## Tenm3 Teneurin-3, Rattus norvegicus [F1LV44]

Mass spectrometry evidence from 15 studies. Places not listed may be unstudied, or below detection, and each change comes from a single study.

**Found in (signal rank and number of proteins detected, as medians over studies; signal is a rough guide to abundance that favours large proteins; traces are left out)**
- frontal cortex: #2200 of 6700 (1 study)
- hippocampus: #2600 of 8000 (3 studies, 2600 to 3500)
- astrocytes: #1900 of 3700 (1 study)
- nucleus accumbens: #2400 of 5900 (2 studies, 1300 to 3500)
- INS-1E cells: #3400 of 10000 (1 study)
- neurointermediate lobe of pituitary: #3100 of 7400 (2 studies, 2500 to 3700)
- cortical neurons: #2500 of 4700 (1 study)
- primitive heart tube: #3600 of 7100 (1 study)
- heart primordium: #4000 of 7200 (1 study)

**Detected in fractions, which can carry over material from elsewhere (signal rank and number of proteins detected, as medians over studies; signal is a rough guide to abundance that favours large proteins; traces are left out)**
- L6 myoblasts, membranes: #53 of 6200 (1 study)
- cortical neurons, cell surface: #160 of 830 (1 study)
- frontal cortex, synaptosomes: #1500 of 6700 (1 study)
- INS-1E cells, membranes: #2500 of 9300 (1 study)
- INS-1E cells, nucleus: #2700 of 9300 (1 study)

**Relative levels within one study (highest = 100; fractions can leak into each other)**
- fractions of INS-1E cells: membranes 100, nucleus 96, whole 67, cytoplasm 13

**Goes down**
- thapsigargin 200 nM (16 h) vs untreated [rat INS-1E insulinoma cells]: 1.5-fold (n=2)
- thapsigargin 200 nM (24 h) vs untreated [rat INS-1E insulinoma cells]: 1.6-fold (n=2)
- 1 day of differentiation vs undifferentiated myoblasts [membrane-enriched fraction of rat L6 myoblast cell line differentiated into myotubes]: 1.4-fold (n=3)
- 3 days of differentiation vs undifferentiated myoblasts [membrane-enriched fraction of rat L6 myoblast cell line differentiated into myotubes]: 2.4-fold (n=3)
- 7-day myotubes vs undifferentiated myoblasts [membrane-enriched fraction of rat L6 myoblast cell line differentiated into myotubes]: 4.1-fold (n=3)

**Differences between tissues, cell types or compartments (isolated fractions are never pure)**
- cytoplasm vs total lysate [Rattus norvegicus INS-1E cells]: 6.6-fold lower (n=3)